Homo sapiens Thymosin beta-15B (TMSB15B)

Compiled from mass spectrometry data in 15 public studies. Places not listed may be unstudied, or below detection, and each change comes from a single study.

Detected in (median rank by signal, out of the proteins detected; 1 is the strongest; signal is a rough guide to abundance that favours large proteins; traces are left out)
- T-ALL cells; #480 of 7500 (1 study)
- NT2-D1 cells; #840 of 4800 (1 study)
- iPSC-derived neural cells; #1200 of 8300 (1 study)
- iPSC-derived neuronal cells; #2100 of 7600 (1 study)
- MDA-MB-231 cells; #4000 of 7700 (1 study)
- luminal progenitor cells; #3700 of 5800 (1 study)
- HCT116 cells; #4600 of 8300 (1 study)
- SH-SY5Y cells; #4900 of 9500 (2 studies, 4400 to 5500)
- GSC456 glioblastoma stem cells; #4300 of 7000 (1 study)

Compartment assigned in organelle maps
- cytosol; U2OS cells

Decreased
- human Ff-I01 iPSCs differentiated into hepatocyte-like cells in 2D culture; day 4 of differentiation vs day 0 iPSCs: 1.7× (n=2)
- human Ff-I01 iPSCs differentiated into hepatocyte-like cells in 2D culture; day 7 of differentiation vs day 0 iPSCs: 6.1× (n=3)
- human Ff-I01 iPSCs differentiated into hepatocyte-like cells in 2D culture; day 9 of differentiation vs day 0 iPSCs: 6× (n=3)
- human Ff-I01 iPSCs differentiated into hepatocyte-like cells in 2D culture; day 11 of differentiation vs day 0 iPSCs: 7.6× (n=3); this study has 3 more such comparisons
- pancreatic cells differentiated in vitro from human embryonic stem cell line HUES8; day 59 duct-like organoids vs day 13 pancreatic progenitors: 3.4× (n=3)
- human SW620 colorectal adenocarcinoma cells vs human SW480 colorectal adenocarcinoma cells; SW620 vs SW480 cells: 1.7× (n=3)

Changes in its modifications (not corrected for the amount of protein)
- S2 phosphorylation (P0CG35): human pluripotent stem cells differentiating into cerebral organoids; 4 days vs 0 min of differentiation: 2.5× higher (n=4)
- S2 phosphorylation (P0CG35): human pluripotent stem cells differentiating into cerebral organoids; 8 days vs 0 min of differentiation: 3.1× higher (n=4)